Homo sapiens MED12L, Mediator of RNA polymerase II transcription subunit 12-like protein

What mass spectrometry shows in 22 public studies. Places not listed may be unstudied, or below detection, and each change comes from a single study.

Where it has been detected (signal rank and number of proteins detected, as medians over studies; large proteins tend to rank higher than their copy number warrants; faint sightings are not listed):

• hair shaft [no. 150 of 440 (1 study)]
• interventricular septum [no. 2000 of 5400 (1 study)]
• left ventricle [no. 2200 of 5000 (1 study)]
• left atrium [no. 2300 of 5300 (1 study)]
• cerebral organoids [no. 2500 of 4400 (2 studies, 1500 to 3600)]
• MAST109 cells [no. 3900 of 8700 (1 study)]
• right atrium [no. 3200 of 5300 (1 study)]
• T-ALL cells [no. 3800 of 7500 (1 study)]
• Mast97 cells [no. 4200 of 8700 (1 study)]
• KCNR cells [no. 4300 of 8700 (1 study)]
• SEM cells [no. 4400 of 8100 (1 study)]
• SH-SY5Y cells [no. 4900 of 9000 (2 studies, 4300 to 5500)]
• Jurkat cells [no. 4500 of 7700 (1 study)]
• choroid plexus organoids [no. 4300 of 6300 (1 study)]
• iPSC-derived cardiomyocytes [no. 7200 of 11000 (1 study)]

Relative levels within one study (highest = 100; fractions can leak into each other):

• RPMI-8402 cells 100, P12-ICHIKAWA cells 72, Jurkat cells 65, KARPAS-45 cells 63, down to COG-LL-394h cells 12

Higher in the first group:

• embryoid body differentiation vs undifferentiated stem cells — embryoid bodies differentiated from human H9 embryonic stem cells vs human H9 embryonic stem cells — 2× (n=3)
• embryoid body differentiation vs undifferentiated stem cells — embryoid bodies differentiated from human HS980 embryonic stem cells vs human HS980 embryonic stem cells — 2.2× (n=3)
• day 2 vs day 0 of neuronal differentiation — H9 human embryonic stem cells differentiating into induced neurons by NGN2 induction — 1.3× (n=2)
• day 3 of neuronal differentiation vs undifferentiated iPSCs — human KOLF2.1J iPSCs differentiated into neurons in culture — 1.5× (n=5)
• differentiation for 10 days vs undifferentiated, wild type — human SH-SY5Y neuroblastoma cells — 1.9× (n=3)

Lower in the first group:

• doxycycline-induced SPG7 E409Q vs uninduced (DMSO) — human HEK cells with inducible His-tagged SPG7 — 1.8× (n=5)
• day 8 vs day 0 of neuronal differentiation — H9 human embryonic stem cells differentiating into induced neurons by NGN2 induction — 1.8× (n=2)
• day 10 vs day 0 of neuronal differentiation — H9 human embryonic stem cells differentiating into induced neurons by NGN2 induction — 1.7× (n=2)
• day 12 vs day 0 of neuronal differentiation — H9 human embryonic stem cells differentiating into induced neurons by NGN2 induction — 1.3× (n=2)
• day 10 of neuronal differentiation vs undifferentiated iPSCs — human KOLF2.1J iPSCs differentiated into neurons in culture — 3.4× (n=5)
• day 14 of neuronal differentiation vs undifferentiated iPSCs — human KOLF2.1J iPSCs differentiated into neurons in culture — 2.6× (n=5)
• day 21 of neuronal differentiation vs undifferentiated iPSCs — human KOLF2.1J iPSCs differentiated into neurons in culture — 1.9× (n=5)
• day 11 of differentiation vs day 0 iPSCs — human Ff-I01 iPSCs differentiated into hepatocyte-like cells in 2D culture — 1.4× (n=3)
• day 13 of differentiation vs day 0 iPSCs — human Ff-I01 iPSCs differentiated into hepatocyte-like cells in 2D culture — 1.5× (n=3)
• day 17 of differentiation vs day 0 iPSCs — human Ff-I01 iPSCs differentiated into hepatocyte-like cells in 2D culture — 2.3× (n=2)
• STARD7 shRNA knockdown vs control shRNA — human MCF7 breast cancer cells — 1.8× (n=3)
• long-term estrogen-deprived (LTED) vs parental, both serum-starved and unstimulated — human MCF7 breast cancer cells — 2.3× (n=3)

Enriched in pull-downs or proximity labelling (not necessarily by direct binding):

• PSMA4-miniTurbo pull-down vs miniTurbo-only control pull-down, both untreated — streptavidin pull-downs of biotinylated proteins from human HEK293 (Flp-In T-REx) cells expressing PSMA4-miniTurbo vs streptavidin pull-downs of biotinylated proteins from human HEK293 (Flp-In T-REx) cells expressing miniTurbo alone — 2× (n=4)

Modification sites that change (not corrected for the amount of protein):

• K91 acetylation (Q86YW9): HDAC3 knockout with catalytically inactive HDAC3 vs wild type — human HAP1 cells — 2× higher (n=3)